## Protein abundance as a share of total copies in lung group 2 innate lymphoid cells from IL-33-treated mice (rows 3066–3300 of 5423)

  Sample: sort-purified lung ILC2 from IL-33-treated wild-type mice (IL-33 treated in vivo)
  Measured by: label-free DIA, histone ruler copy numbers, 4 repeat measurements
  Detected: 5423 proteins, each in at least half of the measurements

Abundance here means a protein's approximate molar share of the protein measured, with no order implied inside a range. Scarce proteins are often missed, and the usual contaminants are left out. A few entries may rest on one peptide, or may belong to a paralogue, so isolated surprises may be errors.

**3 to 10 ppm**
symbol	protein
A2m	Alpha-2-macroglobulin-P
Aamdc	Mth938 domain-containing protein
Abcd1	ATP-binding cassette sub-family D member 1
Abcf3	ATP-binding cassette sub-family F member 3
Acad8	Isobutyryl-CoA dehydrogenase, mitochondrial
Acox3	Peroxisomal acyl-coenzyme A oxidase 3
Ado	2-aminoethanethiol dioxygenase
Agpat1	1-acyl-sn-glycerol-3-phosphate acyltransferase alpha
Alkbh5	RNA demethylase ALKBH5
Angel2	Protein angel homolog 2
Ankle2	Ankyrin repeat and LEM domain-containing protein 2
Araf	Serine/threonine-protein kinase A-Raf
Armc6	Armadillo repeat-containing protein 6
Asns	Asparagine synthetase [glutamine-hydrolyzing]
Atad2b	ATPase family, AAA domain-containing 2B
Aven	Cell death regulator Aven
Bag5	BAG family molecular chaperone regulator 5
Bcl11b	B-cell lymphoma/leukemia 11B
Brox	BRO1 domain-containing protein BROX
Bsg	Basigin
Carm1	Histone-arginine methyltransferase CARM1
Castor1	Cytosolic arginine sensor for mTORC1 subunit 1
Cav1	Caveolin-1
Ccdc22	Coiled-coil domain-containing protein 22
Ccdc69	Coiled-coil domain-containing protein 69
Ccdc9	Coiled-coil domain-containing protein 9
Ccnk	Cyclin-K
Ccnt1	Cyclin-T1
Cdk5rap3	CDK5 regulatory subunit-associated protein 3
Chchd1	Small ribosomal subunit protein mS37
Chmp6	Charged multivesicular body protein 6
Chrac1	Chromatin accessibility complex protein 1
Churc1	Protein Churchill
Cmtm6	CKLF-like MARVEL transmembrane domain-containing protein 6
Cnot7	CCR4-NOT transcription complex subunit 7
Cnpy4	Protein canopy homolog 4
Cobll1	Cordon-bleu protein-like 1
Commd3	COMM domain-containing protein 3
Cox15	Heme A synthase COX15
Ctdspl2	CTD small phosphatase-like protein 2
Cyb561d2	Transmembrane reductase CYB561D2
Dcaf13	DDB1- and CUL4-associated factor 13
Dcxr	L-xylulose reductase
Ddrgk1	DDRGK domain-containing protein 1
Ddx24	ATP-dependent RNA helicase DDX24
Ddx54	ATP-dependent RNA helicase DDX54
Degs1	Sphingolipid delta(4)-desaturase DES1
Dhcr24	Delta(24)-sterol reductase
Dhx36	ATP-dependent DNA/RNA helicase DHX36
Dis3l2	DIS3-like exonuclease 2
Dmap1	DNA methyltransferase 1-associated protein 1
Dnajc17	DnaJ homolog subfamily C member 17
Dynlt3	Dynein light chain Tctex-type 3
Eif4e3	Eukaryotic translation initiation factor 4E type 3
Eipr1	EARP and GARP complex-interacting protein 1
Elp2	Elongator complex protein 2
Enoph1	Enolase-phosphatase E1
Eri1	3'-5' exoribonuclease 1
Eya3	Protein phosphatase EYA3
Fam114a2	Protein FAM114A2
Fbln1	Fibulin-1
Fbxo3	F-box only protein 3
Fcho1	F-BAR domain only protein 1
Fdx1	Adrenodoxin, mitochondrial
Fech	Ferrochelatase, mitochondrial
Fkbp15	FK506-binding protein 15
Fto	Alpha-ketoglutarate-dependent dioxygenase FTO
Ggps1	Geranylgeranyl pyrophosphate synthase
Gmeb1	Glucocorticoid modulatory element-binding protein 1
Gmeb2	Glucocorticoid modulatory element-binding protein 2
Gng2	Guanine nucleotide-binding protein G(I)/G(S)/G(O) subunit gamma-2
Gnl2	Nucleolar GTP-binding protein 2
Gsta1	Glutathione S-transferase A1
Hagh	Hydroxyacylglutathione hydrolase, mitochondrial
Heatr3	HEAT repeat-containing protein 3
Hectd3	E3 ubiquitin-protein ligase HECTD3
Hgs	Hepatocyte growth factor-regulated tyrosine kinase substrate
Hmg20a	High mobility group protein 20A
Hmgn3	High mobility group nucleosome-binding domain-containing protein 3
Hsd17b7	3-keto-steroid reductase/17-beta-hydroxysteroid dehydrogenase 7
Huwe1	E3 ubiquitin-protein ligase HUWE1
Ints1	Integrator complex subunit 1
Itih4	Inter alpha-trypsin inhibitor, heavy chain 4
Kdelr2	ER lumen protein-retaining receptor 2
Kin	DNA/RNA-binding protein KIN17
Lck	Proto-oncogene tyrosine-protein kinase LCK
Lemd3	Inner nuclear membrane protein Man1
Lrch3	DISP complex protein LRCH3
Lum	Lumican
Macf1	Microtubule-actin cross-linking factor 1, isoforms 1/2/3/4
Manba	Beta-mannosidase
Mapkapk2	MAP kinase-activated protein kinase 2
Meaf6	Chromatin modification-related protein MEAF6
Med10	Mediator of RNA polymerase II transcription subunit 10
Mettl16	RNA N(6)-adenosine-methyltransferase METTL16
Mia3	Transport and Golgi organization protein 1 homolog
Micu2	Calcium uptake protein 2, mitochondrial
Mier1	Mesoderm induction early response protein 1
Mif4gd	MIF4G domain-containing protein
Mmtag2	Multiple myeloma tumor-associated protein 2 homolog
Mrpl10	Large ribosomal subunit protein uL10m
Mrpl30	Large ribosomal subunit protein uL30m
Mrps18a	Large ribosomal subunit protein mL66
Mrps25	Small ribosomal subunit protein mS25
Mrps28	Small ribosomal subunit protein bS1m
Mrps35	Small ribosomal subunit protein mS35
Mtatp8	ATP synthase F(0) complex subunit 8
Mtf2	Metal-response element-binding transcription factor 2
Mtnd4	NADH-ubiquinone oxidoreductase chain 4
Mtpap	Poly(A) RNA polymerase, mitochondrial
Myo18a	Unconventional myosin-XVIIIa
Myo9b	Unconventional myosin-IXb
Ncf4	Neutrophil cytosol factor 4
Nck2	Cytoplasmic protein NCK2
Ndc1	Nucleoporin NDC1
Ndufaf1	Complex I intermediate-associated protein 30, mitochondrial
Nek9	Serine/threonine-protein kinase Nek9
Nfu1	NFU1 iron-sulfur cluster scaffold homolog, mitochondrial
Nhlrc2	NHL repeat-containing protein 2
Nktr	NK-tumor recognition protein
Noc2l	Nucleolar complex protein 2 homolog
Nol6	Nucleolar protein 6
Nol9	Polynucleotide 5'-hydroxyl-kinase NOL9
Nop14	Nucleolar protein 14
Nt5c2	Cytosolic purine 5'-nucleotidase
Nudcd3	NudC domain-containing protein 3
Nudt9	ADP-ribose pyrophosphatase, mitochondrial
Nup188	Nucleoporin NUP188
Otud6b	Deubiquitinase OTUD6B
Otulin	Ubiquitin thioesterase otulin
Pcif1	mRNA (2'-O-methyladenosine-N(6)-)-methyltransferase
Pex16	Peroxisomal membrane protein PEX16
Pip4k2c	Phosphatidylinositol 5-phosphate 4-kinase type-2 gamma
Pitpnm1	Membrane-associated phosphatidylinositol transfer protein 1
Pla2g15	Lysosomal phospholipase A and acyltransferase
Pls3	Plastin-3
Poglut1	Protein O-glucosyltransferase 1
Ppp1r2	Protein phosphatase inhibitor 2
Ppp3cb	Serine/threonine-protein phosphatase 2B catalytic subunit beta isoform
Ppt1	Palmitoyl-protein thioesterase 1
Prkar2b	cAMP-dependent protein kinase type II-beta regulatory subunit
Prkcq	Protein kinase C theta type
Prune1	Exopolyphosphatase PRUNE1
Ptges2	Prostaglandin E synthase 2
Ptpmt1	Phosphatidylglycerophosphatase and protein-tyrosine phosphatase 1
Qrich1	Transcriptional regulator QRICH1
Qtrt1	Queuine tRNA-ribosyltransferase catalytic subunit 1
Rab28	Ras-related protein Rab-28
Rab3gap1	Rab3 GTPase-activating protein catalytic subunit
Rabgap1l	Rab GTPase-activating protein 1-like
Raf1	RAF proto-oncogene serine/threonine-protein kinase
Rbck1	RanBP-type and C3HC4-type zinc finger-containing protein 1
Rbms1	RNA-binding motif, single-stranded-interacting protein 1
Rbmx	RNA-binding motif protein, X chromosome
Rdh12	Retinol dehydrogenase 12
Rel	Proto-oncogene c-Rel
Rexo4	RNA exonuclease 4
Rfx1	MHC class II regulatory factor RFX1
Rhot1	Mitochondrial Rho GTPase 1
Rnf7	RING-box protein 2
Rngtt	mRNA-capping enzyme
Rock1	Rho-associated protein kinase 1
Rrp15	RRP15-like protein
Rrp7a	Ribosomal RNA-processing protein 7 homolog A
Runx2	Runt-related transcription factor 2
Saal1	Protein SAAL1
Sap30	Histone deacetylase complex subunit SAP30
Sbno1	Protein strawberry notch homolog 1
Serf1/Serf2	Small EDRK-rich factor 1
Serinc3	Serine incorporator 3
Sfn	14-3-3 protein sigma
Sfr1	Swi5-dependent recombination DNA repair protein 1 homolog
Sike1	Suppressor of IKBKE 1
Sipa1	Signal-induced proliferation-associated protein 1
Slc25a17	Peroxisomal membrane protein PMP34
Slc25a51	Mitochondrial nicotinamide adenine dinucleotide transporter SLC25A51
Slc35b2	Adenosine 3'-phospho 5'-phosphosulfate transporter 1
Slc7a5	Large neutral amino acids transporter small subunit 1
Slx9	Ribosome biogenesis protein SLX9 homolog
Smarcd1	SWI/SNF-related matrix-associated actin-dependent regulator of chromatin subfamily D member 1
Smyd5	Protein-lysine N-trimethyltransferase SMYD5
Snip1	Smad nuclear-interacting protein 1
Snrnp27	U4/U6.U5 small nuclear ribonucleoprotein 27 kDa protein
Snx17	Sorting nexin-17
Srek1	Splicing regulatory glutamine/lysine-rich protein 1
Srpk2	SRSF protein kinase 2
Ssbp3	Single-stranded DNA-binding protein 3
Sts	Steryl-sulfatase
Stub1	E3 ubiquitin-protein ligase CHIP
Stx5	Syntaxin-5
Suds3	Sin3 histone deacetylase corepressor complex component SDS3
Szrd1	SUZ RNA-binding domain-containing
Tamm41	Phosphatidate cytidylyltransferase, mitochondrial
Tbk1	Serine/threonine-protein kinase TBK1
Tkfc	Triokinase/FMN cyclase
Tmc5	Transmembrane channel-like protein 5
Tmem30a	Cell cycle control protein 50A
Tmod2	Tropomodulin-2
Tmprss13	Transmembrane protease serine 13
Tnfrsf9	Tumor necrosis factor receptor superfamily member 9
Tnpo2	Transportin-2
Tox4	TOX high mobility group box family member 4
Tp53rkb	EKC/KEOPS complex subunit Tp53rkb
Trafd1	TRAF-type zinc finger domain-containing protein 1
Trappc2	Trafficking protein particle complex subunit 2
Trim14	Tripartite motif-containing protein 14
Trrap	Transformation/transcription domain-associated protein
Tsen34	tRNA-splicing endonuclease subunit Sen34
Ttc1	Tetratricopeptide repeat protein 1
Tuba8	Tubulin alpha-8 chain
Tubgcp2	Gamma-tubulin complex component 2
Tubgcp4	Gamma-tubulin complex component 4
Txn2	Thioredoxin, mitochondrial
Ubl4a	Ubiquitin-like protein 4A
Ubr7	Putative E3 ubiquitin-protein ligase UBR7
Uqcc2	Ubiquinol-cytochrome c reductase complex assembly factor 2
Usp10	Ubiquitin carboxyl-terminal hydrolase 10
Utp11	Probable U3 small nucleolar RNA-associated protein 11
Vma22	Vacuolar ATPase assembly protein VMA22
Vps33b	Vacuolar protein sorting-associated protein 33B
Vrk2	Serine/threonine-protein kinase VRK2
Vti1b	Vesicle transport through interaction with t-SNAREs homolog 1B
Whr1	Winged helix repair factor 1
Wls	Protein wntless homolog
Wrnip1	ATPase WRNIP1
Yif1b	Protein YIF1B
Ythdf1	YTH domain-containing family protein 1
Ythdf2	YTH domain-containing family protein 2
Zc3h4	Zinc finger CCCH domain-containing protein 4
Zcchc17	Zinc finger CCHC domain-containing protein 17
Znf148	Zinc finger protein 148
Znf512	Zinc finger protein 512
Znf740	Zinc finger protein 740
Znf800	Zinc finger protein 800
Zw10	Centromere/kinetochore protein zw10 homolog